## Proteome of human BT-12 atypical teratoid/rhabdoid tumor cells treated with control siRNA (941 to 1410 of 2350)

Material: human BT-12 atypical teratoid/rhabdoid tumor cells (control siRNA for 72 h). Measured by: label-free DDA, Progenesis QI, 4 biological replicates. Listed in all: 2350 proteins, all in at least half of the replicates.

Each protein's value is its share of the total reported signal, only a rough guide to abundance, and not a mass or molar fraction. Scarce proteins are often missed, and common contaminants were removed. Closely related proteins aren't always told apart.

941. ANXA11 | 110 ppm
942. CCDC47 | 110 ppm
943. SCAMP3 | 110 ppm
944. FUBP3 | 110 ppm
945. TOR1AIP1 | 110 ppm
946. ANP32A | 110 ppm
947. ACOT9 | 110 ppm
948. CLIC4 | 110 ppm
949. NUP133 | 110 ppm
950. TST | 110 ppm
951. CPOX | 110 ppm
952. SEH1L | 110 ppm
953. RPL14 | 110 ppm
954. S100A11 | 110 ppm
955. EPHX1 | 110 ppm
956. CKAP4 | 110 ppm
957. MRPL28 | 110 ppm
958. EPS8L2 | 110 ppm
959. DAZAP1 | 110 ppm
960. KIF5B | 110 ppm
961. DPP3 | 110 ppm
962. MIPEP | 110 ppm
963. RAC1 | 110 ppm
964. CPT2 | 110 ppm
965. PRKAR2A | 100 ppm
966. PSMD12 | 100 ppm
967. CDC37 | 100 ppm
968. PNP | 100 ppm
969. RTN3 | 100 ppm
970. MRPL21 | 100 ppm
971. TMT1B | 100 ppm
972. GLB1 | 100 ppm
973. PGRMC2 | 100 ppm
974. BZW1 | 100 ppm
975. UPF1 | 100 ppm
976. RPL35A | 100 ppm
977. EIF1AX | 100 ppm
978. NUFIP2 | 100 ppm
979. GEMIN5 | 100 ppm
980. PMPCA | 100 ppm
981. MRPS30 | 100 ppm
982. TAF15 | 100 ppm
983. SEPTIN2 | 100 ppm
984. SKP1 | 100 ppm
985. COPS4 | 100 ppm
986. CNP | 100 ppm
987. IVNS1ABP | 100 ppm
988. FLII | 100 ppm
989. PGP | 100 ppm
990. PPP6R3 | 100 ppm
991. SCP2 | 100 ppm
992. PALLD | 100 ppm
993. RMDN3 | 100 ppm
994. UBQLN1 | 100 ppm
995. RAB10 | 100 ppm
996. PRPF40A | 100 ppm
997. SDF2L1 | 100 ppm
998. ADSL | 100 ppm
999. SEPTIN9 | 100 ppm
1000. MICOS13 | 99 ppm
1001. SYPL1 | 99 ppm
1002. NUP50 | 99 ppm
1003. H1-3 | 99 ppm
1004. CHERP | 99 ppm
1005. SLC25A10 | 99 ppm
1006. IFIH1 | 98 ppm
1007. MRPS28 | 98 ppm
1008. RPS21 | 98 ppm
1009. HLA-C | 98 ppm
1010. CLUH | 97 ppm
1011. PEPD | 97 ppm
1012. BCCIP | 97 ppm
1013. ALDH4A1 | 97 ppm
1014. MCM5 | 97 ppm
1015. SERPINB6 | 96 ppm
1016. NDUFS5 | 96 ppm
1017. ISOC2 | 95 ppm
1018. NDUFA12 | 95 ppm
1019. CORO1B | 95 ppm
1020. OXA1L | 94 ppm
1021. SHMT1 | 94 ppm
1022. SRRM1 | 94 ppm
1023. ACADSB | 94 ppm
1024. STT3A | 94 ppm
1025. NDUFS4 | 94 ppm
1026. GALNT2 | 94 ppm
1027. SLC25A22 | 93 ppm
1028. SPAG9 | 93 ppm
1029. SEC22B | 93 ppm
1030. PCYT2 | 93 ppm
1031. PNN | 93 ppm
1032. NDUFAF3 | 93 ppm
1033. RRBP1 | 93 ppm
1034. PITRM1 | 92 ppm
1035. BCAP31 | 92 ppm
1036. ATP5ME | 92 ppm
1037. TMX1 | 92 ppm
1038. FAHD1 | 92 ppm
1039. RPL28 | 92 ppm
1040. CRAT | 92 ppm
1041. MIA3 | 92 ppm
1042. VAMP3 | 92 ppm
1043. PTRH2 | 91 ppm
1044. ARPC1A | 91 ppm
1045. LAMB1 | 91 ppm
1046. EMC2 | 90 ppm
1047. UNC5B | 90 ppm
1048. DLG1 | 90 ppm
1049. AP2M1 | 90 ppm
1050. UBXN4 | 90 ppm
1051. PTPA | 90 ppm
1052. ACOT1 | 90 ppm
1053. MRPL4 | 89 ppm
1054. RBM25 | 89 ppm
1055. KTN1 | 89 ppm
1056. RBM39 | 89 ppm
1057. USP10 | 89 ppm
1058. MRPL44 | 88 ppm
1059. GLS | 88 ppm
1060. ACAA1 | 88 ppm
1061. TRIM25 | 88 ppm
1062. CDCP1 | 88 ppm
1063. ALDH5A1 | 88 ppm
1064. CLPTM1 | 88 ppm
1065. EIF3H | 87 ppm
1066. ARPC1B | 86 ppm
1067. KPNA3 | 86 ppm
1068. ESYT2 | 86 ppm
1069. ZMPSTE24 | 86 ppm
1070. SPINT2 | 86 ppm
1071. MRPL19 | 86 ppm
1072. MRPS18B | 85 ppm
1073. EIF3J | 85 ppm
1074. DDX19A | 85 ppm
1075. TXNRD2 | 85 ppm
1076. NAP1L4 | 85 ppm
1077. FBXO2 | 85 ppm
1078. NIPSNAP2 | 84 ppm
1079. AASDHPPT | 84 ppm
1080. TBRG4 | 84 ppm
1081. GSN | 84 ppm
1082. MRPL13 | 84 ppm
1083. MRPS35 | 83 ppm
1084. LAMP2 | 83 ppm
1085. RCN2 | 83 ppm
1086. UBE2V1 | 83 ppm
1087. ABHD6 | 83 ppm
1088. SEC23IP | 83 ppm
1089. STS | 83 ppm
1090. NDUFB10 | 82 ppm
1091. EMG1 | 82 ppm
1092. U2SURP | 82 ppm
1093. ARPC4 | 82 ppm
1094. HINT2 | 81 ppm
1095. GHITM | 81 ppm
1096. RRS1 | 81 ppm
1097. SLC25A1 | 81 ppm
1098. NANS | 81 ppm
1099. DNM2 | 80 ppm
1100. COPS5 | 80 ppm
1101. CEMIP2 | 80 ppm
1102. ARFGAP1 | 80 ppm
1103. EIF4E | 79 ppm
1104. IPO4 | 79 ppm
1105. ITPRID2 | 79 ppm
1106. PSG1 | 79 ppm
1107. CIAPIN1 | 79 ppm
1108. AAAS | 79 ppm
1109. FARSA | 78 ppm
1110. TWF1 | 78 ppm
1111. PRPS1 | 78 ppm
1112. ECHDC1 | 78 ppm
1113. IGF2BP2 | 78 ppm
1114. FAM162A | 78 ppm
1115. TBL3 | 78 ppm
1116. CAPN1 | 78 ppm
1117. UBAP2L | 77 ppm
1118. GSTK1 | 77 ppm
1119. NDUFA4 | 77 ppm
1120. SLC25A4 | 77 ppm
1121. SPRYD4 | 77 ppm
1122. ERGIC1 | 77 ppm
1123. UTRN | 77 ppm
1124. MRPL11 | 77 ppm
1125. TM9SF4 | 76 ppm
1126. AKR7A2 | 76 ppm
1127. TAP1 | 76 ppm
1128. MRPS31 | 76 ppm
1129. NMT1 | 76 ppm
1130. CD9 | 76 ppm
1131. HMGCL | 76 ppm
1132. RAB32 | 76 ppm
1133. NAA15 | 76 ppm
1134. DNAJC11 | 75 ppm
1135. APEH | 75 ppm
1136. ANP32E | 75 ppm
1137. S100A4 | 75 ppm
1138. AK4 | 75 ppm
1139. HIBCH | 75 ppm
1140. RAB8A | 75 ppm
1141. NAMPT | 75 ppm
1142. MRPL24 | 75 ppm
1143. TTLL12 | 75 ppm
1144. ATL2 | 74 ppm
1145. MRPL12 | 74 ppm
1146. RPA1 | 74 ppm
1147. MLEC | 74 ppm
1148. HIBADH | 74 ppm
1149. UGP2 | 74 ppm
1150. HEATR1 | 74 ppm
1151. ZYX | 74 ppm
1152. PYCR1 | 74 ppm
1153. RAD50 | 74 ppm
1154. U2AF1 | 73 ppm
1155. TSPAN14 | 73 ppm
1156. SEPTIN11 | 73 ppm
1157. PGLS | 73 ppm
1158. CLPB | 73 ppm
1159. CUL4B | 73 ppm
1160. NOP58 | 73 ppm
1161. TOMM20 | 73 ppm
1162. SRSF10 | 73 ppm
1163. UBA2 | 73 ppm
1164. ISG15 | 73 ppm
1165. NCBP1 | 73 ppm
1166. HEXA | 72 ppm
1167. NUP98 | 72 ppm
1168. NIT2 | 72 ppm
1169. MRPL3 | 72 ppm
1170. RPL37A | 72 ppm
1171. NCSTN | 72 ppm
1172. FASTKD2 | 72 ppm
1173. ITPA | 72 ppm
1174. TPM3 | 72 ppm
1175. THRAP3 | 72 ppm
1176. COX15 | 72 ppm
1177. UBR4 | 71 ppm
1178. EMC7 | 71 ppm
1179. NDUFA6 | 71 ppm
1180. DDX6 | 71 ppm
1181. TIMM17B | 71 ppm
1182. NUCB2 | 71 ppm
1183. DNAJB1 | 71 ppm
1184. GRPEL1 | 70 ppm
1185. P4HA1 | 70 ppm
1186. TIMM50 | 70 ppm
1187. HRAS | 70 ppm
1188. NUP62 | 70 ppm
1189. MTAP | 70 ppm
1190. BUB3 | 70 ppm
1191. SDHC | 70 ppm
1192. PPP6C | 70 ppm
1193. NPM3 | 70 ppm
1194. HCCS | 69 ppm
1195. ECE1 | 69 ppm
1196. AP1G1 | 69 ppm
1197. UQCR10 | 69 ppm
1198. FXR2 | 69 ppm
1199. MRPL49 | 69 ppm
1200. SPCS2 | 69 ppm
1201. RAB3D | 69 ppm
1202. EIF2A | 68 ppm
1203. DYNC1I2 | 68 ppm
1204. PSMD14 | 68 ppm
1205. SRPRA | 68 ppm
1206. UFL1 | 68 ppm
1207. G3BP2 | 68 ppm
1208. MCTS1 | 68 ppm
1209. S100A13 | 68 ppm
1210. IGF2BP3 | 67 ppm
1211. SLC35B2 | 67 ppm
1212. COPS8 | 67 ppm
1213. SLC1A4 | 67 ppm
1214. NUCB1 | 66 ppm
1215. LDLR | 66 ppm
1216. SYNM | 66 ppm
1217. LRRC47 | 66 ppm
1218. CNPY2 | 66 ppm
1219. CSTF2 | 66 ppm
1220. DBT | 66 ppm
1221. CAB39L | 66 ppm
1222. PAFAH1B1 | 65 ppm
1223. NIP7 | 65 ppm
1224. CDK6 | 65 ppm
1225. NUP214 | 65 ppm
1226. CTNNB1 | 65 ppm
1227. CELF1 | 65 ppm
1228. PNMA2 | 65 ppm
1229. CYP51A1 | 65 ppm
1230. SCARB2 | 65 ppm
1231. GNL3 | 65 ppm
1232. GTPBP4 | 64 ppm
1233. SACM1L | 64 ppm
1234. ABHD10 | 64 ppm
1235. BCAT2 | 64 ppm
1236. CD81 | 64 ppm
1237. DCTN2 | 64 ppm
1238. DRG1 | 64 ppm
1239. SLC16A1 | 64 ppm
1240. NUP188 | 64 ppm
1241. SRP54 | 64 ppm
1242. LYPLA1 | 63 ppm
1243. BCL2L13 | 63 ppm
1244. NUBP2 | 63 ppm
1245. NAT10 | 63 ppm
1246. GSS | 62 ppm
1247. AP2A2 | 62 ppm
1248. SEC61A1 | 62 ppm
1249. HSD17B12 | 62 ppm
1250. BTD | 62 ppm
1251. FDPS | 62 ppm
1252. GCDH | 61 ppm
1253. ARL1 | 61 ppm
1254. PGM1 | 61 ppm
1255. CA12 | 61 ppm
1256. WFS1 | 61 ppm
1257. GAR1 | 61 ppm
1258. DNAJC8 | 61 ppm
1259. ECI2 | 61 ppm
1260. SAP18 | 61 ppm
1261. HSPBP1 | 60 ppm
1262. IDE | 60 ppm
1263. ECPAS | 60 ppm
1264. HCFC1 | 60 ppm
1265. NUP88 | 60 ppm
1266. MINPP1 | 60 ppm
1267. MISP | 60 ppm
1268. CDK1 | 59 ppm
1269. AK3 | 59 ppm
1270. ADSS2 | 59 ppm
1271. XPNPEP3 | 59 ppm
1272. ETFDH | 59 ppm
1273. CNN2 | 59 ppm
1274. CD276 | 59 ppm
1275. AKR1B1 | 59 ppm
1276. MMUT | 59 ppm
1277. COPS2 | 58 ppm
1278. TMEM165 | 58 ppm
1279. UPP1 | 58 ppm
1280. PAPSS1 | 58 ppm
1281. MRPS9 | 58 ppm
1282. SMC1A | 58 ppm
1283. SMC3 | 58 ppm
1284. RHOT2 | 58 ppm
1285. CSTF1 | 58 ppm
1286. SGTA | 58 ppm
1287. FIP1L1 | 58 ppm
1288. GPS1 | 58 ppm
1289. AGTRAP | 57 ppm
1290. ACP2 | 57 ppm
1291. CARS1 | 57 ppm
1292. PSMB8 | 57 ppm
1293. PML | 57 ppm
1294. CIRBP | 57 ppm
1295. CSTF3 | 57 ppm
1296. BCS1L | 57 ppm
1297. THEM6 | 57 ppm
1298. SAMHD1 | 57 ppm
1299. ACACA | 56 ppm
1300. CDC5L | 56 ppm
1301. TRUB1 | 56 ppm
1302. SLC2A1 | 56 ppm
1303. TSPAN4 | 56 ppm
1304. MTHFD1L | 56 ppm
1305. BCLAF1 | 56 ppm
1306. CARM1 | 56 ppm
1307. POLR1C | 56 ppm
1308. TAPBP | 56 ppm
1309. SMU1 | 56 ppm
1310. SNX2 | 56 ppm
1311. TCEA1 | 55 ppm
1312. ARL8B | 55 ppm
1313. ZNF326 | 55 ppm
1314. PPP1CB | 55 ppm
1315. DDX27 | 55 ppm
1316. MAPK1 | 55 ppm
1317. GAPVD1 | 55 ppm
1318. SUPT5H | 55 ppm
1319. GNA11 | 55 ppm
1320. ADRM1 | 54 ppm
1321. AGFG1 | 54 ppm
1322. PLOD3 | 54 ppm
1323. RIGI | 54 ppm
1324. ITPR3 | 54 ppm
1325. NUP58 | 54 ppm
1326. EHD2 | 54 ppm
1327. SRSF4 | 54 ppm
1328. CRKL | 53 ppm
1329. ANKFY1 | 53 ppm
1330. ATP5F1EP2 | 53 ppm
1331. ACIN1 | 53 ppm
1332. PPP4C | 53 ppm
1333. NFS1 | 53 ppm
1334. WDR75 | 53 ppm
1335. BDH1 | 53 ppm
1336. APP | 53 ppm
1337. EXOSC9 | 53 ppm
1338. EXOSC7 | 52 ppm
1339. DNASE2 | 52 ppm
1340. NOP2 | 52 ppm
1341. DAG1 | 52 ppm
1342. PRPF4 | 52 ppm
1343. MGST3 | 52 ppm
1344. CPSF7 | 52 ppm
1345. PDLIM7 | 52 ppm
1346. SDSL | 52 ppm
1347. UROD | 52 ppm
1348. CALD1 | 52 ppm
1349. SCCPDH | 52 ppm
1350. NIPSNAP3A | 52 ppm
1351. MTX1 | 51 ppm
1352. SCARB1 | 51 ppm
1353. SLC39A7 | 51 ppm
1354. MAVS | 51 ppm
1355. BLMH | 51 ppm
1356. EIF2AK2 | 51 ppm
1357. TXNDC17 | 51 ppm
1358. MRPS17 | 51 ppm
1359. TRA2A | 51 ppm
1360. GRWD1 | 51 ppm
1361. TMED2 | 51 ppm
1362. DPM1 | 50 ppm
1363. SF1 | 50 ppm
1364. VTA1 | 50 ppm
1365. PLXNB2 | 50 ppm
1366. SNU13 | 50 ppm
1367. SAR1B | 50 ppm
1368. AP3M1 | 50 ppm
1369. FAHD2B | 50 ppm
1370. PON2 | 49 ppm
1371. GPX1 | 49 ppm
1372. SCYL1 | 49 ppm
1373. CTBP2 | 49 ppm
1374. TSN | 49 ppm
1375. MRM3 | 49 ppm
1376. PRKACA | 49 ppm
1377. STT3B | 48 ppm
1378. ACBD3 | 48 ppm
1379. GFPT1 | 48 ppm
1380. RPL32 | 48 ppm
1381. INTS3 | 48 ppm
1382. NUP205 | 48 ppm
1383. MRPL15 | 48 ppm
1384. SCRIB | 48 ppm
1385. PSME3 | 48 ppm
1386. MRPS5 | 48 ppm
1387. PLRG1 | 48 ppm
1388. PGAM5 | 48 ppm
1389. ADAM10 | 48 ppm
1390. DLK1 | 48 ppm
1391. NPLOC4 | 48 ppm
1392. ABHD11 | 47 ppm
1393. SORD | 47 ppm
1394. UBA3 | 47 ppm
1395. RAVER1 | 47 ppm
1396. NUP107 | 47 ppm
1397. CPT1A | 47 ppm
1398. GSR | 47 ppm
1399. YME1L1 | 47 ppm
1400. XPO7 | 47 ppm
1401. SGPL1 | 47 ppm
1402. STAG2 | 47 ppm
1403. PSMD5 | 46 ppm
1404. MRPL9 | 46 ppm
1405. SNRPB2 | 46 ppm
1406. PRRC1 | 46 ppm
1407. PFKM | 46 ppm
1408. PPP1R7 | 46 ppm
1409. YWHAH | 46 ppm
1410. PCBD1 | 46 ppm